## TRAP1 (TNF receptor associated protein 1), Macaca fascicularis

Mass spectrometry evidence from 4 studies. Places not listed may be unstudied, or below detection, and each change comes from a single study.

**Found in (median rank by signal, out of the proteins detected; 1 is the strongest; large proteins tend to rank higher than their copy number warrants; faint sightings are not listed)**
- sperm: #170 of 1500 (1 study)
- cerebral cortex: #700 of 5300 (1 study)
- spinal cord: #780 of 5200 (1 study)
- liver: #1100 of 4300 (1 study)

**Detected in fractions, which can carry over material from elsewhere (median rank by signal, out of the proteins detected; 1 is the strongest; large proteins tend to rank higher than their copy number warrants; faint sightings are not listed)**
- cerebral cortex, synaptosomes: #1100 of 7900 (1 study)